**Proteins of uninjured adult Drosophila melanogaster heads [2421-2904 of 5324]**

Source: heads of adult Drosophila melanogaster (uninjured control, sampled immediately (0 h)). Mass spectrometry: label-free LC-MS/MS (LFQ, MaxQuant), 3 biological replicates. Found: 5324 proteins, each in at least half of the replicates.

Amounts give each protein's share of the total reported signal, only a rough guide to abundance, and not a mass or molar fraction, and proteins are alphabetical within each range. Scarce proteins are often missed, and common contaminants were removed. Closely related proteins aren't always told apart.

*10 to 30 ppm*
• 152392_at – Inositol-1-monophosphatase [Q9VUW4]
• Ac76E – Adenylate cyclase type 2 [Q9VW60]
• Acbp2 – Acyl-CoA-binding protein homolog [P42281]
• Acox57D-p – Acyl-coenzyme A oxidase [Q9W2G9]
• Acp26Aa – Accessory gland-specific peptide 26Aa [P10333]
• Adcy1 – Adenylate cyclase 1 [P32870]
• Adgf-A – Adenosine deaminase-related growth factor A, isoform B [Q9VVK5]
• Agps – Alkylglycerone-phosphate synthase [Q9V778]
• AIMP2 – Probable aminoacyl tRNA synthase complex-interacting multifunctional protein 2 [Q9VUR3]
• Akt – RAC serine/threonine-protein kinase [Q8INB9]
• Alh – Alhambra, isoform J [A8JQU6]
• alpha-Est10 – Carboxylic ester hydrolase [A0A0B4K604]
• alpha-Est8 – Carboxylic ester hydrolase [Q9VIB3]
• alpha-Man-Ia – Mannosyl-oligosaccharide alpha-1,2-mannosidase IA [P53624]
• Alsin2 – Putative RNA-binding protein Alsin2 [Q9VVI1]
• Amun – Amun, isoform A [Q9VYV4]
• anon-66Db – ANON-66Db protein [P91617]
• anon-SAGE:Wang-018 – AB hydrolase-1 domain-containing protein [E2QCS7]
• anon-WO0118547.260 – CG1275, isoform C [Q9I7U2]
• anon-WO0118547.349 – CG8602, isoform A [Q9VS47]
• anon-WO0118547.417 – WD repeat-containing protein 44 [Q0KHZ4]
• anon-WO0140519.95 – Smallish, isoform P [A0A0B4K6R6]
• anon-WO0172774.78 – Argus, isoform D [A0A0B4LIF6]
• Apf – Diadenosine tetraphosphate hydrolase [Q4V6M1]
• Appl – Amyloid-beta-like protein [P14599]
• ArfGAP1 – ADP-ribosylation factor GTPase activating protein 1, isoform A [Q9VTX5]
• ArfGAP3 – ADP-ribosylation factor GTPase activating protein 3, isoform A [Q9VNS2]
• Arp10 – Actin-related protein 10, isoform A [Q9VWE8]
• Arpc3A – Actin-related protein 2/3 complex subunit 3 [Q9VF28]
• Art1 – Arginine methyltransferase 1 [Q9VGW7]
• AsnRS-m – asparagine--tRNA ligase [Q7JZR5]
• AsnS – Asparagine synthetase [Q7KTW9]
• ATPsynE – 9 kD basic protein [O77134]
• aux – Auxilin, isoform D [A0A0B4KF57]
• axed – AT21853p1 [A4V1K1]
• baf – Barrier-to-autointegration factor [Q9VLU0]
• BcDNA.GH02384 – BcDNA.GH02384 [Q9Y168]
• BcDNA.LD23634 – BcDNA.LD23634 [Q9V3Y5]
• BcDNA:RE02049 – Uncharacterized protein, isoform F [M9NF03]
• BcDNA:RE24635 – CG7299, isoform A [Q9VKS1]
• BcDNA:RH16331 – CG5791, isoform A [Q9VD48]
• BEST:CK01296 – CG5885, isoform A [Q9VL69]
• BEST:LD25345 – UDP-glucuronosyltransferase [Q9VJ45]
• betaggt-II – Beta subunit of type II geranylgeranyl transferase [Q9XZ68]
• Bruce – BIR repeat containing ubiquitin-conjugating enzyme, isoform C [A0A0B4KH36]
• btsz – Bitesize, isoform I [A0A0B4K657]
• Bx42 – Puff-specific protein Bx42 [P39736]
• c-SPH64 – RH69521p [Q8SXE1]
• Ca-alpha1T – Ca[2+]-channel protein alpha[[1]] subunit T, isoform F [M9PGH9]
• CanA1 – Serine/threonine-protein phosphatase 2B catalytic subunit 1 [P48456]
• CanB2 – Calcineurin subunit B type 2 [Q24214]
• casp – Caspar, isoform C [A0A0B4LFH2]
• Cchl – Cytochrome c heme lyase [Q9VD55]
• cd – Cardinal [Q9VCW2]
• cert – Ceramide transfer protein [Q9Y128]
• CG10062-RA – FXNA-like protease [C7LAC3]
• CG10220 – RH47216p [A1Z9W2]
• CG10340 – GM04207p [Q95SB2]
• CG10618 – CHKov1 [Q107C4]
• CG10623 – CG10623-PA [C0MKB4]
• CG11841-RA – Peptidase S1 domain-containing protein [Q9VAQ4]
• CG12945-RB – Uncharacterized protein, isoform C [A0A0B4KFJ0]
• CG1299 – CG1299, isoform A [Q9VZH5]
• CG13404 – Plasminogen receptor (KT) [Q9VY41]
• CG13601 – Putative OPA3-like protein CG13603 [Q9VCG3]
• CG14184 – IP06477p [Q9VW73]
• CG14304-RB – Uncharacterized protein, isoform A [Q9VE59]
• CG14516 – Aminopeptidase [Q9VAP0]
• CG14562 – Uncharacterized protein, isoform A [Q9VNX0]
• CG14661 – Juvenile hormone binding protein 3, isoform A [Q9VN71]
• CG14688-RB – Phytanoyl-CoA dioxygenase domain containing 1 [Q9VGY8]
• CG14995-RC – Uncharacterized protein, isoform D [Q8IRC2]
• CG15066 – IM23 [A4VA55]
• CG1518-RA – CG1518, isoform A [Q9VRE0]
• CG1552 – Uncharacterized protein CG1552 [Q9VZ40]
• CG1677 – Uncharacterized protein CG1677 [Q0E5N1]
• CG17159 – RE57644p [Q8SYH8]
• CG17271 – Uncharacterized protein, isoform A [Q9VDI5]
• CG17419 – Uncharacterized protein, isoform B [Q7PLP4]
• CG17494-RB – GH14730p [Q9W5R5]
• CG17715-RC – Uncharacterized protein, isoform H [M9NFF0]
• CG17726 – Protein arginine methyltransferase NDUFAF7 homolog, mitochondrial [Q9VGR2]
• CG18003-RB – (S)-2-hydroxy-acid oxidase [A1Z8D3]
• CG18473 – Phosphotriesterase-related protein [Q9VHF2]
• CG1885 – CG1885, isoform A [Q9W3B3]
• CG18861 – Artemis, isoform A [Q9VV82]
• CG2059 – CG2059, isoform A [Q9W3R8]
• cg2736 – GH15894p [Q9W0X1]
• CG30427-RC – Fatty acyl-CoA reductase [Q8MMC6]
• CG31064-RE – Uncharacterized protein, isoform F [A0A0B4LHR2]
• CG31126-RA – IP05796p1 [Q9VC53]
• CG31606-RB – Uncharacterized protein [Q8IPG8]
• CG31688-PA – Uncharacterized protein, isoform F [Q9VIM1]
• CG31760 – Probable G-protein coupled receptor CG31760 [Q9VKA4]
• CG3209-RA – CG3209, isoform E [A0A0B4LHH1]
• CG32795 – Transmembrane protein 120 homolog [Q9U1M2]
• CG32809 – Coiled-coil domain-containing protein CG32809 [Q7KW14]
• CG33331 – Phosphatidate cytidylyltransferase, mitochondrial [Q8INF2]
• CG3364 – GH17623p [Q7K332]
• CG34356-RC – Black match, isoform D [A8JMD5]
• CG34384 – Diacylglycerol kinase eta [A8JQ65]
• CG34424-RA – 5-formyltetrahydrofolate cyclo-ligase [Q8MLS1]
• CG3556 – Uncharacterized protein CG3556 [Q9W4K2]
• CG4646 – UPF0587 protein CG4646 [A1Z9A2]
• CG4882 – CG4882, isoform A [O77477]
• CG4908 – CG4908, isoform A [Q9VL22]
• CG4951 – Uncharacterized protein CG4951 [A1A708]
• CG4975-RB – CG4984, isoform A [A1ZAY4]
• CG5171-RC – Trehalose 6-phosphate phosphatase [Q9VM19]
• CG5191 – CG5191, isoform C [Q7KSA4]
• CG5356 – U6 snRNA-associated Sm-like protein LSm4 [Q9VKW8]
• CG5608 – Protein VAC14 homolog [Q8T989]
• CG6364-RB – CG6364, isoform B [B7Z0P8]
• CG6805 – CG6805, isoform B [A0A0B4K7D8]
• CG7378-RA – CG7378, isoform B [A8JUQ2]
• CG7945 – CG7945, isoform A [Q95RY2]
• CG8128 – CG8128, isoform A [Q9VXR9]
• CG8163 – Uncharacterized protein, isoform C [Q8IQD3]
• CG8243 – RE02759p [Q8SWV3]
• CG8298 – CG8298, isoform A [Q7JY99]
• CG8520 – CG8520, isoform A [Q7K4T8]
• CG8909-RB – CG8909, isoform C [B5X533]
• CG8963 – CG8963, isoform E [A0A0B4K891]
• CG9080 – CG9080 protein [A4V9Y7]
• CG9153 – SUMO-related HECT domain and RCC repeat protein for toll pathway activation, isoform A [Q9W0H2]
• CG9216 – GH03748p2 [Q8IR21]
• CG9328-RA – CG9328, isoform A [Q9VIJ3]
• CG9416 – CG9416, isoform A [Q8MT48]
• CG9427-RA – CG9427, isoform A [Q9VHA5]
• CG9497 – CG9497, isoform A [Q9VMF1]
• CG9649 – CG9649 protein [A4V9W2]
• CG9928 – CG9928 protein [Q9VK39]
• Chchd2 – CG5010, isoform A [Q9VX77]
• Cht5 – Chitinase 5 [Q9VFR3]
• ck – Myosin-VIIa [Q9V3Z6]
• cn – Kynurenine 3-monooxygenase [A1Z746]
• Coq8 – Coenzyme Q8 [Q9VYI6]
• cos – Kinesin-like protein costa [O16844]
• Cow – Proteoglycan Cow [Q9VCR3]
• Cox17 – Cytochrome c oxidase copper chaperone [Q9VXY5]
• COX7A – Cytochrome c oxidase subunit 7A, mitochondrial [Q9VHS2]
• Cpr11A – Cuticular protein 11A [Q9VYM5]
• Cpr78Cb – Cuticular protein 78Cb, isoform A [Q9VP55]
• CREG – Cellular repressor of E1A-stimulated genes, isoform A [Q9VEK7]
• Creld – RE58433p [Q9VPJ0]
• crp – Activator protein 4 [Q9V406]
• CSN1b – COP9 signalosome complex subunit 1b [Q9VVU5]
• CSN3 – COP9 signalosome complex subunit 3 [Q8SYG2]
• CSN6 – COP9 signalosome complex subunit 6 [Q9VCY3]
• CstF-64 – Cleavage stimulation factor 64 kilodalton subunit [Q9VE52]
• CT22143 – CG7166, isoform B [Q9VP08]
• CT25972 – CG9044, isoform B [Q9VMK9]
• CT29612 – CHK kinase-like domain-containing protein [Q9VBS4]
• CT30783 – CG1213, isoform A [Q7JVN6]
• Cyp12a4 – Probable cytochrome P450 12a4, mitochondrial [Q9VE00]
• Cyp12a5 – Probable cytochrome P450 12a5, mitochondrial [Q9VE01]
• Cyp12b2 – Probable cytochrome P450 12b2, mitochondrial [Q9V8M2]
• Cyp12e1 – Probable cytochrome P450 12e1, mitochondrial [Q9VGZ0]
• Cyp4g15 – Cytochrome P450 4g15 [Q9VYY4]
• Cyp6w1 – Probable cytochrome P450 6w1 [Q9V9L1]
• cyri – GH09096p [Q7K1H0]
• Daao1 – RE73481p [Q8SZN5]
• Dad1 – Dolichyl-diphosphooligosaccharide--protein glycosyltransferase subunit DAD1 [Q9VLM5]
• dco – Discs overgrown protein kinase [O76324]
• DCP1 – Decapping protein 1, isoform A [Q9W1H5]
• Dcr-2 – Endoribonuclease Dcr-2 [A1ZAW0]
• DCTN4-p62 – Dynactin 4, p62 subunit [Q7K130]
• Ddx1 – ATP-dependent RNA helicase Ddx1 [Q9VNV3]
• Dip-C – Dipeptidase C, isoform A [Q9VG79]
• Dmel\CG10103 – IST1 homolog [M9PHL4]
• Dmel\CG10333 – Probable ATP-dependent RNA helicase DDX23 [Q9VJ74]
• Dmel\CG10680 – RH02620p [Q9VIQ5]
• Dmel\CG10804 – Transporter [B7Z122]
• Dmel\CG11211 – RH26557p [Q7JWF7]
• Dmel\CG11951 – Aminopeptidase [Q9VAM2]
• Dmel\CG12177 – RE18811p [Q9VYA1]
• Dmel\CG12567 – LD01937p [Q7PLS1]
• Dmel\CG12964 – IP14311p [Q29QW0]
• Dmel\CG13108 – RH63449p [Q9VLE1]
• Dmel\CG13117 – GEO07195p1 [Q9VL93]
• Dmel\CG13847 – Uncharacterized protein, isoform C [A0A0B4KH58]
• Dmel\CG14515 – Reelin domain-containing protein [Q9VAN1]
• Dmel\CG14712 – LD43047p [Q9VGL0]
• Dmel\CG1607 – CG1607, isoform A [Q9V9Y0]
• Dmel\CG16721 – LD23868p [Q9W461]
• Dmel\CG16985 – CG16985 protein [Q9VZZ6]
• Dmel\CG17111 – FI17836p1 [Q9VCR4]
• Dmel\CG17124 – GEO07393p1 [Q9VKQ5]
• Dmel\CG1764 – CG1764, isoform A [Q9VYF0]
• Dmel\CG17734 – GEO12665p1 [Q8INK7]
• Dmel\CG17739 – Spondin-1 [Q7K3Y9]
• Dmel\CG1824 – Mitochondrial potassium channel ATP-binding subunit [Q9VYL5]
• Dmel\CG18528 – RE57978p [Q9VC87]
• Dmel\CG2100 – CG2100, isoform A [Q9VNH2]
• Dmel\CG2680 – RE47284p [Q9W4W5]
• Dmel\CG3223 – GH08043p [Q9VHX2]
• Dmel\CG3226 – Calcyclin-binding protein [Q9W3Y3]
• Dmel\CG32603 – RE22786p [Q8IR57]
• Dmel\CG3397 – GH17980p [Q9VGF1]
• Dmel\CG34325 – MIP06432p1 [Q9VXC1]
• Dmel\CG34353 – IP03437p [A8JPQ1]
• Dmel\CG3436 – CG3436, isoform A [Q9VPL0]
• Dmel\CG3702 – CG3702, isoform A [Q9VQX6]
• Dmel\CG40470 – FI02158p [Q7PLV6]
• Dmel\CG43780 – Wurmchen 1, isoform B [E1JIE5]
• Dmel\CG44422 – Uncharacterized protein, isoform A [Q8IR92]
• Dmel\CG4658 – CG4658, isoform A [Q9VL57]
• Dmel\CG5323 – GEO08987p1 [Q7JVK8]
• Dmel\CG5510 – RE50040p [Q9VCC2]
• Dmel\CG6067 – Peptidase S1 domain-containing protein [Q9W452]
• Dmel\CG6356 – FI05810p [Q9VCA0]
• Dmel\CG6398 – CG6398, isoform A [Q9VX17]
• Dmel\CG6409 – CG6409, isoform A [Q9VTC3]
• Dmel\CG6454 – CG6454, isoform C [Q8IMW9]
• Dmel\CG6567 – palmitoyl-protein hydrolase [Q9VGV9]
• Dmel\CG6607 – AT25567p [Q9VC66]
• Dmel\CG6766 – Endoplasmic reticulum lectin 1 [Q9VKC7]
• Dmel\CG6891 – CG6891, isoform A [Q9VWQ7]
• Dmel\CG6910 – CG6910, isoform B [Q9VTU9]
• Dmel\CG7382 – Mitochondrial import inner membrane translocase subunit Tim21 [Q9VMR0]
• Dmel\CG7556 – CG7556, isoform A [Q9VWL4]
• Dmel\CG7739 – RE36966p [Q9VUQ7]
• Dmel\CG8531 – LD27406p [Q7K0W1]
• Dmel\CG9018 – CG9018, isoform A [Q9W039]
• Dmel\CG9135 – CG9135 protein [Q9VMI5]
• Dmel\CG9330 – ATP-binding cassette sub-family F member 3 [Q9VW13]
• Dmel\CG9519 – GH23626p [Q9VY09]
• Dmel\CG9581 – GH19483p [Q9W5W7]
• Dmel\CG9686 – GEO08445p1 [Q9W309]
• Dmtn – Dementin, isoform H [E1JJ71]
• DnaJ-H – AT04231p [Q8T922]
• Dph5 – diphthine methyl ester synthase [Q8IN02]
• dy – Transmembrane protein [Q24328]
• dyw – Circadian clock-controlled protein daywake [O76879]
• ec – EG:EG0003.8 protein [O96826]
• EG:BACR42I17.10 – EG:BACR42I17.10 protein [Q9V3C6]
• eIF2B-beta – EG:100G10.3 protein [O76863]
• eIF2B-delta – eIF2B-delta, isoform B [Q0E8X6]
• eIF2B-gamma – eIF2B-gamma [A1ZA22]
• eIF6 – Eukaryotic translation initiation factor 6 [P56538]
• elm – Ethanol sensitive with low memory, isoform A [Q9VNF9]
• EMC10 – ER membrane protein complex subunit 10 [Q8IPT1]
• EndoG – Endonuclease G [Q7JXB9]
• Exo70 – Exocyst complex component 7 [Q9VSJ8]
• Exo84 – Exocyst 84, isoform A [Q9VBI4]
• f-cup – Flyers-cup, isoform E [A8JQZ7]
• Fbl6 – F-box and leucine-rich repeat protein 6, isoform A [Q494G8]
• Fcp1 – TFIIF-interacting CTD phosphatase, isoform A [Q9W147]
• fd68A – Forkhead box K, isoform O [M9PI07]
• Fibp – AFGF intracellular binding protein [Q8WR20]
• fliI – Protein flightless-1 [Q24020]
• fmt – Uncharacterized protein, isoform A [Q9VRV1]
• fra – Frazzled, isoform C [A0A0B4LEX6]
• Frl – Formin-like protein [Q9VUC6]
• fusl – Fuseless, isoform A [Q7K3S3]
• fz2 – Frizzled-2 [Q9VVX3]
• GABA-B-R1 – IP03705p [Q9V3Q9]
• Galphai – G protein alpha i subunit [P20353]
• gammaTub23C – Tubulin gamma-1 chain [P23257]
• garz – Gartenzwerg, isoform A [A1Z8W9]
• Gga – Golgi-localized, gamma-adaptin ear containing, ARF binding protein [Q9W329]
• Gmppb – Mannose-1-phosphate guanylyltransferase catalytic subunit beta [Q7JZB4]
• GNBP3 – Gram-negative bacteria-binding protein 3 [Q9NHA8]
• grass – Serine protease grass [Q9VB68]
• GstE14 – Glutathione S-transferase E14 [Q7JYX0]
• GstE2 – Glutathione S transferase E2 [Q7JYZ9]
• Gyf – GIGYF family protein Gyf [Q7KQM6]
• HDC16673 – Uncharacterized protein, isoform C [Q2PDM3]
• hdly – Hadley, isoform B [A8JR58]
• hebe – GH10642p [Q7K568]
• Hil – Hillarin [Q0E908]
• HIPP1 – HP1 and insulator partner protein 1, isoform D [M9PID3]
• Ho – Heme oxygenase [Q9VGJ9]
• hrm – Hermes, isoform A [Q7JWI7]
• Hsp60C – 60 kDa heat shock protein homolog 2, mitochondrial [Q9VMN5]
• htt – Huntingtin, isoform A [Q9V3N4]
• hyx – Hyrax, isoform B [Q9VHI1]
• hzg – Phosphatase Herzog [M9PFN0]
• I-2 – Inhibitor-2, isoform A [Q9V3C7]
• Iba57 [Q9VHN4]
• Idgf1 – Chitinase-like protein Idgf1 [Q8MM24]
• Ih – Hyperpolarization-activated ion channel variant DMIH-A1B2C2 [Q56JH7]
• Indy – Protein I'm not dead yet [Q9VVT2]
• ine – Sodium- and chloride-dependent GABA transporter ine [Q9VR07]
• Iqsec – FI21420p1 [Q9VP80]
• IscU – Iron-sulfur cluster assembly enzyme IscU [Q9VHK6]
• jeb – JEB [L0CQQ5]
• Jhebp29 – CG3776, isoform A [Q9W0X3]
• js – Jiangshi, isoform A [Q9VEW1]
• Klp10A – Kinesin-like protein Klp10A [Q960Z0]
• kune – RH22958p [Q8SY89]
• l(3)neo7 – U6 snRNA-associated Sm-like protein LSm8 [Q9W087]
• Lcp65Ag2/Lcp65Ag1 – Larval cuticle protein 65Ag2 [C0HL65]
• lcs – La costa [O61351]
• Lerp – Lysosomal enzyme receptor protein, isoform A [Q8IMR0]
• Lnpk – CG8735, isoform A [Q7K2N0]
• lolal – Longitudinals lacking protein-like [Q7KRI2]
• LqfR – LqfR-L [I6QP77]
• LRR – Leucine-rich repeat, isoform F [A0A0B4KEE7]
• Madm – Nuclear receptor-binding protein homolog [Q9Y0Y6]
• MagR – Iron-sulfur cluster assembly 1 homolog, mitochondrial [Q8T3X9]
• mbo – Nuclear pore complex protein Nup88 [Q9GYU8]
• Mbs – Myosin binding subunit, isoform Q [M9PCQ3]
• MCTS1 – Malignant T-cell-amplified sequence 1 homolog [Q9W445]
• mfrn – Mitoferrin [Q9VAY3]
• mgr – Prefoldin subunit 3 [Q9VGP6]
• mip130 – LD07342p [Q9W542]
• Mipep – SD07787p [Q8T8Q1]
• Miro – Mitochondrial Rho GTPase [Q8IMX7]
• mle – Dosage compensation regulator mle [P24785]
• Mpc1 – Mitochondrial pyruvate carrier 1 [Q7KSC4]
• Mppe – LD21768p [Q8T085]
• mRpL15 – Large ribosomal subunit protein uL15m [Q9VPF6]
• mRpL19 – Large ribosomal subunit protein bL19m [Q9VHN6]
• mRpL24 – Large ribosomal subunit protein uL24m [Q9VMY1]
• mRpL38 – Mitochondrial ribosomal protein L38 [Q9VY48]
• mRpS34 – Mitochondrial ribosomal protein S34 [Q9VV39]
• mRpS9 – Mitochondrial ribosomal protein S9 [Q8SXF0]
• msi – Musashi, isoform H [A0A0B4KGY9]
• mt:ND1 – NADH-ubiquinone oxidoreductase chain 1 [P18929]
• MTA1-like – Metastasis associated 1-like, isoform D [A0A0B4KG70]
• mtm – phosphatidylinositol-3,5-bisphosphate 3-phosphatase [Q9VMI9]
• Mtx2 – LD33138p [Q9VW58]
• MVD – Diphosphomevalonate decarboxylase [Q9VXQ3]
• Naam – nicotinamidase [Q9VDU7]
• Nab2 – Zinc finger CCCH domain-containing protein 14 [Q9V3H9]
• Naxd – ATP-dependent (S)-NAD(P)H-hydrate dehydratase [Q9VVW8]
• ND-B18 – NADH dehydrogenase [ubiquinone] 1 beta subcomplex subunit 7 [Q9VXZ0]
• NdufAF4 – NADH dehydrogenase [ubiquinone] 1 alpha subcomplex assembly factor 4 [Q9VH39]
• Neb-cGP – Neb-cGP, isoform A [Q9W2U8]
• Nelf-A – Negative elongation factor A [Q86NP2]
• Nep3 – Neprilysin-3 [Q9W5Y0]
• Nepl21 – BcDNA.GH07188 [Q7KML7]
• NHP2 – H/ACA ribonucleoprotein complex subunit 2 [Q9V3U2]
• noi – Splicing factor 3A subunit 3 [O46106]
• nompA – No mechanoreceptor potential A, isoform F [A0A0B4LF37]
• Ns4 – Guanine nucleotide-binding protein-like 1 [Q9VIJ9]
• Nubp1 – Cytosolic Fe-S cluster assembly factor Nubp1 homolog [Q9VJI9]
• Nup160 – Nuclear pore complex protein Nup160 homolog [Q9VKJ3]
• Nup43 – Nucleoporin 43kD [Q9VE85]
• Nup54 – Probable nucleoporin Nup54 [Q9V6B9]
• Nup58 – Nuclear pore complex protein Nup58 [Q9VDV3]
• Obp56g – Odorant-binding protein 56g, isoform A [A1ZBQ3]
• Obp83g – GEO07581p1 [Q8MZ07]
• Obp99a – General odorant-binding protein 99a [Q9VAJ4]
• Oga – O-GlcNAcase [Q9VDC9]
• Orcokinin – GEO08248p1 [Q9W1F8]
• Ostgamma – GH11935p [Q8SY53]
• ox – Cytochrome b-c1 complex subunit 9 [Q9XY35]
• p115 – General vesicular transport factor p115 [Q9W3N6]
• Pak – Serine/threonine-protein kinase Pak [Q9VI13]
• pasi2 – LD42595p [Q9VHF5]
• Pbgs – Delta-aminolevulinic acid dehydratase [Q9VTV9]
• PCNA2 – Proliferating cell nuclear antigen 2 [Q9VIT0]
• PDZ-GEF – Dizzy isoform CII [B7Z026]
• Pex23 – Tectonin beta-propeller repeat-containing protein [Q9VWB0]
• Pfdn5 – Probable prefoldin subunit 5 [Q9VCZ8]
• Pfdn6 – Probable prefoldin subunit 6 [Q9VW56]
• PI31 – Proteasome inhibitor PI31 subunit [Q9V637]
• PIG-G – FI19823p1 [A1Z705]
• pippin – SD10060p [Q9W1J2]
• Plekhm1 – Pleckstrin homology and RUN domain containing M1 [Q9W293]
• Pmm2 – Phosphomannomutase [Q9VTZ6]
• pog – Smog, isoform C [Q59E18]
• Polr2C – DNA-directed RNA polymerase II subunit RPB3 [O97183]
• pot – GH09980p [Q9VYS2]
• PP2C – GM14138p [Q9VR62]
• Ppox – Protoporphyrinogen oxidase [Q9VC52]
• PPP4R2r – Serine/threonine-protein phosphatase 4 regulatory subunit 2 [Q9W2U4]
• Ppt1 – Palmitoyl-protein thioesterase 1 [Q9W3C7]
• prod – Non-histone chromosomal protein Prod [Q7JNE1]
• Prosap – Prosap, isoform C [A0A0B4LFA9]
• psh – Serine protease persephone [Q9VWU1]
• psidin – Phagocyte signaling-impaired protein [Q9VDQ7]
• PSMG1 – Proteasome assembly chaperone 1 [Q9VNI4]
• Ptp10D – Tyrosine-protein phosphatase 10D [P35992]
• Ptp61F – Tyrosine-protein phosphatase non-receptor type 61F [Q9W0G1]
• Ptpmeg – Tyrosine-protein phosphatase [Q9W0R3]
• pum – Maternal protein pumilio [P25822]
• qkr54B – Quaking related 54B, isoform E [A0A0B4KFT9]
• qkr58E-3 – LD46502p [Q95TJ8]
• r-l – Uridine 5'-monophosphate synthase [Q01637]
• Rab35 – MIP14774p [F0JAF7]
• Rab8 – LD44762p [O18338]
• RabGGTa – Geranylgeranyl transferase type-2 subunit alpha [Q9VN77]
• RabX4 – Ras-related protein Rab-1 [Q9VC31]
• Rap2l – small monomeric GTPase [O96692]
• Rat1 – 5'-3' exoribonuclease 2 homolog [Q9VM71]
• rb – AP-3 complex subunit beta [O77290]
• Rdh1 – NADP-retinol dehydrogenase [A1Z729]
• Rheb – GTP-binding protein Rheb homolog [Q9VND8]
• rictor – Rapamycin-insensitive companion of Tor, isoform C [X2JFR5]
• RNaseX25 – GH08338p [Q95TA4]
• RPA1 – Replication protein A 70 kDa DNA-binding subunit [Q24492]
• Rtn4ip1 – NAD(P)H oxidoreductase RTN4IP1, mitochondrial [Q8IPZ3]
• Sara – Zinc finger FYVE domain-containing protein [Q7K9H6]
• sau – Golgi phosphoprotein 3 homolog sauron [Q9VQ93]
• scb – Integrin alpha-PS3 [O44386]
• scramb2 – Phospholipid scramblase [Q9VZW1]
• sda – AT30002p [Q9VBA3]
• Sec22 – EG:34F3.8 protein [O77434]
• Sec5 – Exocyst complex component 2 [Q9VQQ9]
• Sema1a – Semaphorin-1A [Q24322]
• Sfp87B – GH21617p [B4ZJA7]
• sicily – NADH dehydrogenase (ubiquinone) complex I, assembly factor 6 homolog [Q9VYS5]
• Ski8 – Uncharacterized protein [Q9XZ19]
• SLO2 – Slowpoke 2, isoform G [A0A0C4DHC4]
• SmB – Small nuclear ribonucleoprotein-associated protein B [Q05856]
• SMC3 – Structural maintenance of chromosomes protein [Q9VXE9]
• SmD1 – Probable small nuclear ribonucleoprotein Sm D1 [Q9VU02]
• Snap29 – LD03592p [Q9W1I8]
• SPARC – BM-40 [O97365]
• Spase22-23 – Signal peptidase complex subunit 3 [Q9VCA9]
• spg – Sponge, isoform D [B7Z0R2]
• Spp – SD07518p [Q9VPQ7]
• Spt6 – Transcription elongation factor SPT6 [Q9W420]
• SrpRbeta – RE55992p [Q9VSN9]
• Ssb-c31a – RNA polymerase II transcriptional coactivator [Q9VLR5]
• ssp7 – GEO09608p1 [Q8IR95]
• Stat92E – Signal transducer and transcription activator [Q24151]
• stj – Straightjacket, isoform C [A0A0B4K866]
• stv – GH02003p [Q9VU81]
• sun – Protein stunted [Q9VXN2]
• Surf4 – Surfeit locus protein 4 homolog [O18405]
• Sxl – Protein sex-lethal [P19339]
• Syn1 – Syntrophin-like 1, isoform E [Q9VNY4]
• Sytalpha – Synaptotagmin alpha, isoform A [Q9I7M6]
• Syx13 – LD27581p [Q9VU45]
• Syx7 – LD23667p [Q7K0X9]
• T3dh – Probable hydroxyacid-oxoacid transhydrogenase, mitochondrial [Q9W265]
• Tango5 – FI17817p1 [Q9W2S1]
• Tap42 – LD07294p [Q9VJZ5]
• TBCB – Tubulin-binding cofactor B [A1ZBM2]
• TBPH – TAR DNA-binding protein 43 [Q8SXP8]
• Tcs3 – Probable tRNA N6-adenosine threonylcarbamoyltransferase [Q9VV41]
• Tdc2 – MIP05841p [A1Z6N4]
• Tdh – L-threonine 3-dehydrogenase, mitochondrial [Q9VPE8]
• Tdrd3 – Survival of motor neuron-related-splicing factor 30 [Q9VUH8]
• Ten-a – Teneurin-a [Q9VYN8]
• Ten-m – Teneurin-m [O61307]
• Tequila – Tequila, isoform G [Q9VSU2]
• Tim23 – SD19278p [Q8MRW1]
• TM9SF2 – Transmembrane 9 superfamily member [Q9VIK1]
• Tmem70 – Transmembrane protein 70 homolog, mitochondrial [Q95SS8]
• TORIP – LD31235p [Q9VW40]
• Torsin – Torsin-like protein [O77277]
• TpnC41C – Troponin C, isoform 1 [P47947]
• Trh [Q9W0K2]
• trn – Tartan protein [Q24250]
• TrpRS-m – tryptophan--tRNA ligase [Q8SZU2]
• TSG101 – Tumor suppressor protein 101 [Q9VVA7]
• Tsp42Ef – Tetraspanin [Q7K010]
• Tsp42Ej – GH01773p [Q7K3Z2]
• Tspo – GH02075p [Q9VPR1]
• Ttc1 – Tetratricopeptide repeat protein 1 [Q9VEV3]
• TwdlE – RE71854p [Q8SZP2]
• twin – poly(A)-specific ribonuclease [Q9VCB6]
• Uba3 – Nedd8-activating enzyme E1 catalytic subunit [Q9V6U8]
• Ubc4 – Ubiquitin-conjugating enzyme E2-22 kDa [P52486]
• Ubc7 – Ubiquitin-conjugating enzyme E2 G2 [Q9VXE8]
• UbcE2H – CG2257 [Q7JW03]
• Ube4A – Ubiquitin conjugation factor E4 A [Q9U4F8]
• Ube4b – CG9934, isoform A [Q9VK44]
• Ufd4 – E3 ubiquitin-protein ligase Ufd4 [Q9VL06]
• Ugt317A1 – RE07815p [Q9W228]
• Ugt37D1 – FI03416p [Q9VJH8]
• Ugt86Dd – UDP-glucuronosyltransferase [Q9VGT8]
• unc-13-4A – Unc-13-4A, isoform B [Q9VS41]
• unc-45 – SD10334p [Q960B1]
• Upf1 – Regulator of nonsense transcripts 1 homolog [Q9VYS3]
• Uqcc1 – Ubiquinol-cytochrome c reductase complex assembly factor 1 [Q9VRZ7]
• Vamp7 – Vesicle-associated membrane protein 7 [Q7JYX5]
• vap – GH13542p [Q8IR23]
• Vav – Protein vav [Q9NHV9]
• VhaAC45 – V-type proton ATPase subunit S1 [Q7JR49]
• vig2 – SD06613p [Q960D3]
• vnc – N-terminal amino-acid N(alpha)-acetyltransferase NatA [Q9VT75]
• Vps16A – Vacuolar protein sorting-associated protein 16 homolog [Q9VHG1]
• Vps2 – RH72336p [Q9VBI3]
• Vps20 – Vacuolar protein sorting 20, isoform A [Q9W236]
• wds – Protein will die slowly [Q9V3J8]
• Wnk – Serine/threonine-protein kinase Wnk [M9PGC5]
• wun2 – Tunen [Q9NGZ2]
• yellow-f2 – L-dopachrome tautomerase yellow-f2 [Q9VG08]